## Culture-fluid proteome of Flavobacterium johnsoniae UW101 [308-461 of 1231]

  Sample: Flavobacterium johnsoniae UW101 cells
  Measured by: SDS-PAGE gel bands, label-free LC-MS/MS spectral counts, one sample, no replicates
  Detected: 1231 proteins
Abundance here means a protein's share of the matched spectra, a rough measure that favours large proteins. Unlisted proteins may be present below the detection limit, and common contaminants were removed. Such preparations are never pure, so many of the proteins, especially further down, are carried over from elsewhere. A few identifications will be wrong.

{"rank": 308, "gene_name": "Fjoh_3437", "protein_name": "Aminopeptidase N-like protein peptidase family M1", "amount (%)": 0.069}
{"rank": 309, "gene_name": "Fjoh_2466", "protein_name": "TonB-dependent receptor", "amount (%)": 0.069}
{"rank": 310, "gene_name": "Fjoh_2814", "protein_name": "Proline dehydrogenase", "amount (%)": 0.069}
{"rank": 311, "gene_name": "Fjoh_1543", "protein_name": "Peptidase subfamily M16B-like protein", "amount (%)": 0.069}
{"rank": 312, "gene_name": "Fjoh_3513", "protein_name": "3-deoxy-8-phosphooctulonate synthase", "amount (%)": 0.069}
{"rank": 313, "gene_name": "Fjoh_0183", "protein_name": "Fibronectin, type III domain protein", "amount (%)": 0.066}
{"rank": 314, "gene_name": "Fjoh_0069", "protein_name": "Hypothetical lipoprotein", "amount (%)": 0.066}
{"rank": 315, "gene_name": "ettA", "protein_name": "Energy-dependent translational throttle protein EttA", "amount (%)": 0.066}
{"rank": 316, "gene_name": "Fjoh_0549", "protein_name": "CARDB domain-containing protein", "amount (%)": 0.066}
{"rank": 317, "gene_name": "Fjoh_4728", "protein_name": "AMP-dependent synthetase and ligase", "amount (%)": 0.066}
{"rank": 318, "gene_name": "tyrS", "protein_name": "Tyrosine--tRNA ligase", "amount (%)": 0.066}
{"rank": 319, "gene_name": "Fjoh_1738", "protein_name": "Malate synthase", "amount (%)": 0.066}
{"rank": 320, "gene_name": "Fjoh_4343", "protein_name": "Hypothetical lipoprotein", "amount (%)": 0.066}
{"rank": 321, "gene_name": "Fjoh_4757", "protein_name": "chitinase", "amount (%)": 0.066}
{"rank": 322, "gene_name": "Fjoh_4807", "protein_name": "Beta-lactamase", "amount (%)": 0.066}
{"rank": 323, "gene_name": "Fjoh_1290", "protein_name": "glutaryl-CoA dehydrogenase (ETF)", "amount (%)": 0.066}
{"rank": 324, "gene_name": "Fjoh_4199", "protein_name": "DUF2911 domain-containing protein", "amount (%)": 0.066}
{"rank": 325, "gene_name": "nuoD", "protein_name": "NADH-quinone oxidoreductase subunit D", "amount (%)": 0.066}
{"rank": 326, "gene_name": "Fjoh_0561", "protein_name": "Hypothetical lipoprotein", "amount (%)": 0.063}
{"rank": 327, "gene_name": "rplF", "protein_name": "Large ribosomal subunit protein uL6", "amount (%)": 0.063}
{"rank": 328, "gene_name": "Fjoh_3442", "protein_name": "Uncharacterized protein", "amount (%)": 0.063}
{"rank": 329, "gene_name": "Fjoh_2379", "protein_name": "Peptidoglycan-binding LysM", "amount (%)": 0.063}
{"rank": 330, "gene_name": "Fjoh_3228", "protein_name": "Efflux transporter, RND family, MFP subunit", "amount (%)": 0.063}
{"rank": 331, "gene_name": "Fjoh_2837", "protein_name": "Uridine phosphorylase", "amount (%)": 0.063}
{"rank": 332, "gene_name": "Fjoh_1608", "protein_name": "Peptidyl-dipeptidase Dcp", "amount (%)": 0.063}
{"rank": 333, "gene_name": "Fjoh_0184", "protein_name": "RagB/SusD domain protein", "amount (%)": 0.063}
{"rank": 334, "gene_name": "rplO", "protein_name": "Large ribosomal subunit protein uL15", "amount (%)": 0.063}
{"rank": 335, "gene_name": "Fjoh_0504", "protein_name": "Uncharacterized protein", "amount (%)": 0.063}
{"rank": 336, "gene_name": "Fjoh_1400", "protein_name": "Candidate alpha-glucosidase Glycoside hydrolase family 97", "amount (%)": 0.063}
{"rank": 337, "gene_name": "Fjoh_2778", "protein_name": "DUF2911 domain-containing protein", "amount (%)": 0.06}
{"rank": 338, "gene_name": "Fjoh_0023", "protein_name": "Type I phosphodiesterase/nucleotide pyrophosphatase", "amount (%)": 0.06}
{"rank": 339, "gene_name": "Fjoh_3521", "protein_name": "Periplasmic beta-glucosidase", "amount (%)": 0.06}
{"rank": 340, "gene_name": "Fjoh_4806", "protein_name": "Uncharacterized conserved protein UCP016719", "amount (%)": 0.06}
{"rank": 341, "gene_name": "Fjoh_0048", "protein_name": "Transketolase domain protein", "amount (%)": 0.06}
{"rank": 342, "gene_name": "Fjoh_5008", "protein_name": "Transporter", "amount (%)": 0.06}
{"rank": 343, "gene_name": "Fjoh_3524", "protein_name": "RagB/SusD domain protein", "amount (%)": 0.06}
{"rank": 344, "gene_name": "Fjoh_3413", "protein_name": "Agmatine deiminase", "amount (%)": 0.06}
{"rank": 345, "gene_name": "Fjoh_0492", "protein_name": "Outer membrane transport energization protein ExbD", "amount (%)": 0.06}
{"rank": 346, "gene_name": "Fjoh_1640", "protein_name": "cytochrome-c oxidase", "amount (%)": 0.06}
{"rank": 347, "gene_name": "Fjoh_4755", "protein_name": "acetyl-CoA C-acyltransferase", "amount (%)": 0.06}
{"rank": 348, "gene_name": "ddl", "protein_name": "D-alanine--D-alanine ligase", "amount (%)": 0.06}
{"rank": 349, "gene_name": "Fjoh_2585", "protein_name": "Tetratricopeptide TPR_2 repeat protein", "amount (%)": 0.06}
{"rank": 350, "gene_name": "rpsB", "protein_name": "Small ribosomal subunit protein uS2", "amount (%)": 0.06}
{"rank": 351, "gene_name": "Fjoh_4506", "protein_name": "Glutathione hydrolase proenzyme", "amount (%)": 0.06}
{"rank": 352, "gene_name": "pyrB", "protein_name": "Aspartate carbamoyltransferase catalytic subunit", "amount (%)": 0.06}
{"rank": 353, "gene_name": "Fjoh_4630", "protein_name": "Alginate export domain-containing protein", "amount (%)": 0.06}
{"rank": 354, "gene_name": "Fjoh_0199", "protein_name": "Thioredoxin reductase", "amount (%)": 0.06}
{"rank": 355, "gene_name": "rpsE", "protein_name": "Small ribosomal subunit protein uS5", "amount (%)": 0.06}
{"rank": 356, "gene_name": "Fjoh_4869", "protein_name": "Aldehyde dehydrogenase", "amount (%)": 0.06}
{"rank": 357, "gene_name": "Fjoh_0745", "protein_name": "Nicotinamide phosphoribosyltransferase", "amount (%)": 0.06}
{"rank": 358, "gene_name": "Fjoh_2537", "protein_name": "cytochrome-c oxidase", "amount (%)": 0.06}
{"rank": 359, "gene_name": "dapA", "protein_name": "4-hydroxy-tetrahydrodipicolinate synthase", "amount (%)": 0.057}
{"rank": 360, "gene_name": "folE", "protein_name": "GTP cyclohydrolase 1", "amount (%)": 0.057}
{"rank": 361, "gene_name": "Fjoh_1138", "protein_name": "3-oxoacyl-[acyl-carrier-protein] synthase 2", "amount (%)": 0.057}
{"rank": 362, "gene_name": "rpsI", "protein_name": "Small ribosomal subunit protein uS9", "amount (%)": 0.057}
{"rank": 363, "gene_name": "Fjoh_2353", "protein_name": "Phosphoribosylformylglycinamidine cyclo-ligase", "amount (%)": 0.057}
{"rank": 364, "gene_name": "Fjoh_0830", "protein_name": "Protein tas", "amount (%)": 0.057}
{"rank": 365, "gene_name": "gldL", "protein_name": "GldL", "amount (%)": 0.057}
{"rank": 366, "gene_name": "Fjoh_1504", "protein_name": "Sulfite reductase (Ferredoxin)", "amount (%)": 0.057}
{"rank": 367, "gene_name": "Fjoh_0728", "protein_name": "Homogentisate 1,2-dioxygenase", "amount (%)": 0.057}
{"rank": 368, "gene_name": "Fjoh_2575", "protein_name": "Aspartate kinase", "amount (%)": 0.057}
{"rank": 369, "gene_name": "ndk", "protein_name": "Nucleoside diphosphate kinase", "amount (%)": 0.054}
{"rank": 370, "gene_name": "topA", "protein_name": "DNA topoisomerase 1", "amount (%)": 0.054}
{"rank": 371, "gene_name": "Fjoh_1165", "protein_name": "NADH:flavin oxidoreductase/NADH oxidase", "amount (%)": 0.054}
{"rank": 372, "gene_name": "Fjoh_1200", "protein_name": "NAD-dependent epimerase/dehydratase", "amount (%)": 0.054}
{"rank": 373, "gene_name": "rpsG", "protein_name": "Small ribosomal subunit protein uS7", "amount (%)": 0.054}
{"rank": 374, "gene_name": "hemH", "protein_name": "Ferrochelatase", "amount (%)": 0.054}
{"rank": 375, "gene_name": "Fjoh_0774", "protein_name": "Candidate endoglucanase or xyloglucanase Glycoside hydrolase family 5", "amount (%)": 0.054}
{"rank": 376, "gene_name": "Fjoh_0806", "protein_name": "PA14 domain-containing protein", "amount (%)": 0.054}
{"rank": 377, "gene_name": "Fjoh_3203", "protein_name": "Candidate alpha-glucanase Glycoside hydrolase family 87", "amount (%)": 0.054}
{"rank": 378, "gene_name": "ppk", "protein_name": "Polyphosphate kinase", "amount (%)": 0.054}
{"rank": 379, "gene_name": "Fjoh_0912", "protein_name": "Fibronectin, type III domain protein", "amount (%)": 0.054}
{"rank": 380, "gene_name": "atpE", "protein_name": "ATP synthase subunit c", "amount (%)": 0.054}
{"rank": 381, "gene_name": "Fjoh_0690", "protein_name": "Ferritin", "amount (%)": 0.054}
{"rank": 382, "gene_name": "Fjoh_2668", "protein_name": "DUF6443 domain-containing protein", "amount (%)": 0.054}
{"rank": 383, "gene_name": "Fjoh_0493", "protein_name": "MotA/TolQ/ExbB proton channel", "amount (%)": 0.054}
{"rank": 384, "gene_name": "Fjoh_1634", "protein_name": "Cytochrome c, class I", "amount (%)": 0.054}
{"rank": 385, "gene_name": "Fjoh_2273", "protein_name": "Ig-like domain-containing protein", "amount (%)": 0.054}
{"rank": 386, "gene_name": "polA", "protein_name": "DNA polymerase I", "amount (%)": 0.051}
{"rank": 387, "gene_name": "map", "protein_name": "Methionine aminopeptidase", "amount (%)": 0.051}
{"rank": 388, "gene_name": "Fjoh_4868", "protein_name": "Aminopeptidase N-like protein peptidase family M1", "amount (%)": 0.051}
{"rank": 389, "gene_name": "Fjoh_1422", "protein_name": "Thioredoxin domain-containing protein", "amount (%)": 0.051}
{"rank": 390, "gene_name": "Fjoh_0281", "protein_name": "DNA helicase RecQ", "amount (%)": 0.051}
{"rank": 391, "gene_name": "Fjoh_1066", "protein_name": "Hypothetical lipoprotein", "amount (%)": 0.051}
{"rank": 392, "gene_name": "rplA", "protein_name": "Large ribosomal subunit protein uL1", "amount (%)": 0.051}
{"rank": 393, "gene_name": "rplE", "protein_name": "Large ribosomal subunit protein uL5", "amount (%)": 0.051}
{"rank": 394, "gene_name": "Fjoh_2418", "protein_name": "Copper-containing nitrite reductase", "amount (%)": 0.051}
{"rank": 395, "gene_name": "Fjoh_1225", "protein_name": "aldehyde dehydrogenase (NAD(+))", "amount (%)": 0.051}
{"rank": 396, "gene_name": "Fjoh_2682", "protein_name": "Phage Tail Collar domain protein", "amount (%)": 0.051}
{"rank": 397, "gene_name": "Fjoh_0968", "protein_name": "Acyl-(Acyl-carrier-protein) desaturase", "amount (%)": 0.051}
{"rank": 398, "gene_name": "Fjoh_4672", "protein_name": "RagB/SusD domain protein", "amount (%)": 0.051}
{"rank": 399, "gene_name": "Fjoh_5032", "protein_name": "prolyl oligopeptidase", "amount (%)": 0.051}
{"rank": 400, "gene_name": "Fjoh_3488", "protein_name": "Probable nicotinate-nucleotide pyrophosphorylase [carboxylating]", "amount (%)": 0.051}
{"rank": 401, "gene_name": "Fjoh_4057", "protein_name": "Hemerythrin HHE cation binding domain protein", "amount (%)": 0.051}
{"rank": 402, "gene_name": "Fjoh_2891", "protein_name": "Hypothetical lipoprotein", "amount (%)": 0.051}
{"rank": 403, "gene_name": "Fjoh_4221", "protein_name": "TonB-dependent siderophore receptor", "amount (%)": 0.051}
{"rank": 404, "gene_name": "fumC", "protein_name": "Fumarate hydratase class II", "amount (%)": 0.048}
{"rank": 405, "gene_name": "Fjoh_0990", "protein_name": "Tryptophan--tRNA ligase", "amount (%)": 0.048}
{"rank": 406, "gene_name": "Fjoh_1517", "protein_name": "Outer membrane protein beta-barrel domain-containing protein", "amount (%)": 0.048}
{"rank": 407, "gene_name": "ilvD", "protein_name": "Dihydroxy-acid dehydratase", "amount (%)": 0.048}
{"rank": 408, "gene_name": "Fjoh_2080", "protein_name": "PKD domain containing protein", "amount (%)": 0.048}
{"rank": 409, "gene_name": "alaS", "protein_name": "Alanine--tRNA ligase", "amount (%)": 0.048}
{"rank": 410, "gene_name": "Fjoh_1701", "protein_name": "Trigger factor, N-terminal domain protein", "amount (%)": 0.048}
{"rank": 411, "gene_name": "Fjoh_1717", "protein_name": "Peptidase family S33", "amount (%)": 0.048}
{"rank": 412, "gene_name": "Fjoh_0755", "protein_name": "Ribose-phosphate pyrophosphokinase", "amount (%)": 0.048}
{"rank": 413, "gene_name": "Fjoh_4589", "protein_name": "N-acetylglucosamine kinase-like protein", "amount (%)": 0.048}
{"rank": 414, "gene_name": "Fjoh_1389", "protein_name": "GHMP kinase", "amount (%)": 0.048}
{"rank": 415, "gene_name": "Fjoh_4809", "protein_name": "Glycosyl hydrolase-like 10 domain-containing protein", "amount (%)": 0.048}
{"rank": 416, "gene_name": "Fjoh_4241", "protein_name": "Peptidase family M57", "amount (%)": 0.048}
{"rank": 417, "gene_name": "Fjoh_1178", "protein_name": "Cysteine desulfurase", "amount (%)": 0.048}
{"rank": 418, "gene_name": "Fjoh_2703", "protein_name": "T9SS C-terminal target domain-containing protein", "amount (%)": 0.048}
{"rank": 419, "gene_name": "Fjoh_0848", "protein_name": "Tetratricopeptide TPR_2 repeat protein", "amount (%)": 0.048}
{"rank": 420, "gene_name": "Fjoh_3502", "protein_name": "Hypothetical lipoprotein", "amount (%)": 0.048}
{"rank": 421, "gene_name": "Fjoh_2161", "protein_name": "Glutamate synthase", "amount (%)": 0.048}
{"rank": 422, "gene_name": "Fjoh_0237", "protein_name": "Pyrrolo-quinoline quinone repeat domain-containing protein", "amount (%)": 0.048}
{"rank": 423, "gene_name": "Fjoh_4072", "protein_name": "Hypothetical lipoprotein", "amount (%)": 0.048}
{"rank": 424, "gene_name": "folD", "protein_name": "Bifunctional protein FolD", "amount (%)": 0.048}
{"rank": 425, "gene_name": "purK", "protein_name": "N5-carboxyaminoimidazole ribonucleotide synthase", "amount (%)": 0.048}
{"rank": 426, "gene_name": "Fjoh_4487", "protein_name": "Nitroreductase", "amount (%)": 0.048}
{"rank": 427, "gene_name": "Fjoh_4803", "protein_name": "Hypothetical lipoprotein", "amount (%)": 0.048}
{"rank": 428, "gene_name": "Fjoh_1170", "protein_name": "YD repeat-containing protein", "amount (%)": 0.045}
{"rank": 429, "gene_name": "Fjoh_0366", "protein_name": "arginine deiminase", "amount (%)": 0.045}
{"rank": 430, "gene_name": "hemL", "protein_name": "Glutamate-1-semialdehyde 2,1-aminomutase", "amount (%)": 0.045}
{"rank": 431, "gene_name": "Fjoh_0353", "protein_name": "Polysaccharide export protein", "amount (%)": 0.045}
{"rank": 432, "gene_name": "cysM", "protein_name": "Cysteine synthase", "amount (%)": 0.045}
{"rank": 433, "gene_name": "Fjoh_2525", "protein_name": "PAS/PAC sensor protein", "amount (%)": 0.045}
{"rank": 434, "gene_name": "Fjoh_1108", "protein_name": "WG repeat-containing protein", "amount (%)": 0.045}
{"rank": 435, "gene_name": "Fjoh_0457", "protein_name": "Glu/Leu/Phe/Val dehydrogenase, C terminal", "amount (%)": 0.045}
{"rank": 436, "gene_name": "Fjoh_1473", "protein_name": "Electron transfer flavoprotein, alpha subunit", "amount (%)": 0.045}
{"rank": 437, "gene_name": "Fjoh_1068", "protein_name": "CBS domain containing protein", "amount (%)": 0.045}
{"rank": 438, "gene_name": "Fjoh_1645", "protein_name": "Conserved repeat domain protein", "amount (%)": 0.045}
{"rank": 439, "gene_name": "Fjoh_3904", "protein_name": "Hydrogenase accessory protein HypB", "amount (%)": 0.045}
{"rank": 440, "gene_name": "Fjoh_1627", "protein_name": "UspA domain protein", "amount (%)": 0.045}
{"rank": 441, "gene_name": "infB", "protein_name": "Translation initiation factor IF-2", "amount (%)": 0.045}
{"rank": 442, "gene_name": "ligA", "protein_name": "DNA ligase", "amount (%)": 0.045}
{"rank": 443, "gene_name": "hemE", "protein_name": "Uroporphyrinogen decarboxylase", "amount (%)": 0.045}
{"rank": 444, "gene_name": "Fjoh_2381", "protein_name": "Glucosamine-6-phosphate deaminase", "amount (%)": 0.045}
{"rank": 445, "gene_name": "Fjoh_4585", "protein_name": "N-acetylmuramoyl-L-alanine amidase", "amount (%)": 0.045}
{"rank": 446, "gene_name": "Fjoh_2370", "protein_name": "Phosphoesterase, RecJ domain protein", "amount (%)": 0.045}
{"rank": 447, "gene_name": "Fjoh_2280", "protein_name": "TonB-dependent siderophore receptor", "amount (%)": 0.045}
{"rank": 448, "gene_name": "Fjoh_2066", "protein_name": "Uncharacterized protein", "amount (%)": 0.045}
{"rank": 449, "gene_name": "Fjoh_1166", "protein_name": "Oxidoreductase domain protein", "amount (%)": 0.045}
{"rank": 450, "gene_name": "Fjoh_4043", "protein_name": "PfkB domain protein", "amount (%)": 0.045}
{"rank": 451, "gene_name": "Fjoh_3385", "protein_name": "Predicted NADH:flavin oxidoreductase/NADH oxidase", "amount (%)": 0.045}
{"rank": 452, "gene_name": "Fjoh_1586", "protein_name": "ATPase/kinase involved in NAD metabolism-like protein", "amount (%)": 0.045}
{"rank": 453, "gene_name": "gyrB", "protein_name": "DNA gyrase subunit B", "amount (%)": 0.045}
{"rank": 454, "gene_name": "Fjoh_1435", "protein_name": "Hypothetical lipoprotein", "amount (%)": 0.045}
{"rank": 455, "gene_name": "Fjoh_4924", "protein_name": "Nucleoid-associated protein", "amount (%)": 0.045}
{"rank": 456, "gene_name": "Fjoh_1688", "protein_name": "Outer membrane chaperone Skp (OmpH)", "amount (%)": 0.042}
{"rank": 457, "gene_name": "Fjoh_1921", "protein_name": "Hypothetical lipoprotein", "amount (%)": 0.042}
{"rank": 458, "gene_name": "Fjoh_1327", "protein_name": "Iron-sulfur cluster carrier protein", "amount (%)": 0.042}
{"rank": 459, "gene_name": "Fjoh_1494", "protein_name": "Aspartate kinase", "amount (%)": 0.042}
{"rank": 460, "gene_name": "Fjoh_4068", "protein_name": "Flagellin biosynthesis protein FlgD", "amount (%)": 0.042}
{"rank": 461, "gene_name": "Fjoh_1080", "protein_name": "Uncharacterized protein", "amount (%)": 0.042}